**Sodium-dependent neutral amino acid transporter SLC6A17 (SLC6A17) in Homo sapiens**

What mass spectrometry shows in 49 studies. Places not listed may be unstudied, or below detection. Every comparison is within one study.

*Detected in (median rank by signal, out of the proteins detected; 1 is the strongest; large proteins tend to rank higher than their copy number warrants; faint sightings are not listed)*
temporal cortex  #440 of 4800 (2 studies, 340 to 540)
iPSC-derived cortical neurons  #650 of 4600 (1 study)
premotor cortex  #800 of 3700 (1 study)
temporal lobe  #870 of 3800 (1 study)
parietal cortex  #910 of 3700 (1 study)
white matter  #1400 of 6900 (1 study)
cerebral cortex  #1300 of 5500 (5 studies, 680 to 1500)
prefrontal cortex  #1200 of 5000 (2 studies, 780 to 1700)
entorhinal cortex  #1200 of 4800 (1 study)
perirhinal cortex  #1300 of 4900 (1 study)
hippocampus  #1200 of 4500 (4 studies, 1000 to 2100)
dentate gyrus  #1300 of 4900 (1 study)
CA1 region of hippocampus  #1400 of 5300 (1 study)
occipital cortex  #1200 of 3800 (1 study)
hippocampal graft (Homo sapiens with Mus musculus)  #1800 of 7600 (1 study)
frontal cortex  #1300 of 3900 (4 studies, 1100 to 2800)
olfactory bulb  #1200 of 3300 (1 study)
amygdala  #860 of 1700 (1 study)
substantia nigra  #1500 of 5000 (2 studies, 1200 to 1800)
meninges  #1100 of 2400 (1 study)
brain  #1600 of 4500 (4 studies, 810 to 3100)
cerebellum  #1400 of 3700 (5 studies, 940 to 2100)
motor cortex  #1400 of 3000 (1 study)
brainstem  #1900 of 4000 (1 study)
dorsolateral prefrontal cortex  #1600 of 2800 (1 study)
high-grade glioma  #2300 of 4600 (1 study)
sensorimotor cortex  #1900 of 3200 (1 study)
middle temporal gyrus  #1900 of 3200 (1 study)
cortical organoids  #3700 of 6100 (1 study)
pancreatic islets  #4200 of 6900 (1 study)
MDA-MB-468 cells  #6900 of 11000 (1 study)

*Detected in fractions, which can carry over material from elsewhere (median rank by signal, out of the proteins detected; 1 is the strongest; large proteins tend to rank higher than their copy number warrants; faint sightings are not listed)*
caudate nucleus, extracellular vesicles  #140 of 840 (1 study)
prefrontal cortex, extracellular vesicles  #150 of 820 (1 study)
hippocampus, extracellular vesicles  #180 of 870 (1 study)
brain, extracellular vesicles  #430 of 2400 (2 studies, 240 to 620)
angular gyrus, Sarkosyl-soluble fraction  #620 of 4000 (1 study)
middle frontal gyrus, membranes  #460 of 1700 (1 study)
cerebral cortex, synaptoneurosomes  #940 of 5400 (1 study)
metastatic melanoma tissue, extracellular vesicles  #1200 of 6000 (1 study)
angular gyrus, sarkosyl-insoluble fraction  #2100 of 7500 (1 study)

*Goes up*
cortical organoids (IDMA medium) vs undifferentiated iPSCs, in 10-week cortical organoids differentiated from human induced pluripotent stem cells vs human induced pluripotent stem cells (UCLiOO017-A-1 line): quantified only in IDMA organoid (n=3)
cortical organoids (BrainPhys medium) vs undifferentiated iPSCs, in 10-week cortical organoids differentiated from human induced pluripotent stem cells vs human induced pluripotent stem cells (UCLiOO017-A-1 line): quantified only in BrainPhys organoid (n=3)
doxycycline-induced AFG3L2 E408Q vs uninduced (DMSO), in human HEK cells with inducible His-tagged AFG3L2: 2-fold (n=5)
day 1 vs day 0 of neuronal differentiation, in H9 human embryonic stem cells differentiating into induced neurons by NGN2 induction: 2.9-fold (n=2)
day 2 vs day 0 of neuronal differentiation, in H9 human embryonic stem cells differentiating into induced neurons by NGN2 induction: 1.9-fold (n=2)
day 6 vs day 0 of neuronal differentiation, in H9 human embryonic stem cells differentiating into induced neurons by NGN2 induction: 1.4-fold (n=2)
day 8 vs day 0 of neuronal differentiation, in H9 human embryonic stem cells differentiating into induced neurons by NGN2 induction: 1.3-fold (n=2); this study has 2 more such comparisons
day 21 of neuronal differentiation vs undifferentiated iPSCs, in human KOLF2.1J iPSCs differentiated into neurons in culture: quantified only in day 21 (n=5)
day 28 of neuronal differentiation vs undifferentiated iPSCs, in human KOLF2.1J iPSCs differentiated into neurons in culture: quantified only in day 28 (n=5)

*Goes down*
HSV-1 (MOI 1, 5 days) vs mock infection, in human iPSC-derived (KOLF2.1J) neurons differentiated for 21 days: 1.6-fold (n=3)

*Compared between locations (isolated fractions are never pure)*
isolated cerebral vessels vs bulk cortical tissue, in cortical brain tissue of healthy adult humans: 5.1-fold lower (n=4)
large EVs vs small EVs, both from non-demented controls, in Homo sapiens prefrontal cortex: 3.3-fold lower (n=3, technical repeats)

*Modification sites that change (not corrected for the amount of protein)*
T722 phosphorylation (Q9H1V8): DYRK1A(WT)-SFB overexpression vs parental, in human RPE-1 retinal pigment epithelial cells: 1.8-fold higher (n=4)
T722 phosphorylation (Q9H1V8): kinase-dead DYRK1A(K188R)-SFB vs wild-type DYRK1A-SFB overexpression, in human RPE-1 retinal pigment epithelial cells: 1.4-fold lower (n=4)